Klhl41 Kelch-like protein 41 in Rattus norvegicus

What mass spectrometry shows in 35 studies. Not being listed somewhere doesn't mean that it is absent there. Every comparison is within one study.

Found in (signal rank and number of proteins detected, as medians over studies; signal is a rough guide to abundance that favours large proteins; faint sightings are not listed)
  skeletal muscle	no. 130 of 2600 (2 studies, 110 to 160)
  plantaris muscle	no. 120 of 1100 (1 study)
  muscle	no. 140 of 1400 (1 study)
  gastrocnemius muscle	no. 94 of 400 (1 study)
  tibialis anterior muscle	no. 130 of 640 (1 study)
  right atrium	no. 430 of 5700 (1 study)
  left atrium	no. 440 of 5600 (1 study)
  cerebrospinal fluid	no. 250 of 990 (1 study)
  left ventricle	no. 680 of 5400 (1 study)
  heart left ventricle	no. 580 of 3300 (4 studies, 370 to 800)
  right ventricle	no. 570 of 3200 (2 studies, 430 to 720)
  heart ventricle	no. 520 of 2100 (1 study)
  heart	no. 620 of 3100 (12 studies, middle half 580 to 790)
  cardiomyocytes	no. 960 of 3500 (4 studies, 580 to 2200)
  atrial cardiomyocytes	no. 1500 of 4400 (1 study)
  primitive heart tube	no. 1900 of 7100 (1 study)

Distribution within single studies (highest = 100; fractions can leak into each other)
  skeletal muscle 100, heart 5
  skeletal muscle 100, testis 2

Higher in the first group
  heart tissue of rats | myocardial infarction vs sham operation, 15 days after operation | 1.7-fold (n=3)
  heart tissue of rats | 15 days vs day of myocardial infarction, untreated | 1.7-fold (n=3)
  membrane-enriched fraction of rat L6 myoblast cell line differentiated into myotubes | 1 day of differentiation vs undifferentiated myoblasts | 1.5-fold (n=3)
  membrane-enriched fraction of rat L6 myoblast cell line differentiated into myotubes | 3 days of differentiation vs undifferentiated myoblasts | 2.6-fold (n=3)
  membrane-enriched fraction of rat L6 myoblast cell line differentiated into myotubes | 7-day myotubes vs undifferentiated myoblasts | 5.2-fold (n=3)

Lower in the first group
  neonatal rat ventricular myocytes in culture | Tbx18 transduction vs GFP transduction | 1.7-fold (n=5)

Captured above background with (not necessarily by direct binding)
  streptavidin pull-downs from adult rat cardiomyocytes expressing Cavβ2b-V5-APEX2, treated with biotin-phenol | biotinylated (+H2O2) vs non-activated (-H2O2) Cavβ2b-APEX2 pull-down | quantified only in with H2O2 (n=3)

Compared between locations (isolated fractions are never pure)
  Rattus norvegicus | cardiac fibroblasts vs cardiomyocytes | quantified only in cardiomyocytes (n=3)
  heart tissue of rats | right atrium vs right ventricle | 1.8-fold higher (n=3)
  Rattus norvegicus | skeletal muscle vs heart | 24-fold higher (n=8, technical repeats)
  Rattus norvegicus | leg muscle vs kidney | quantified only in leg muscle (n=4)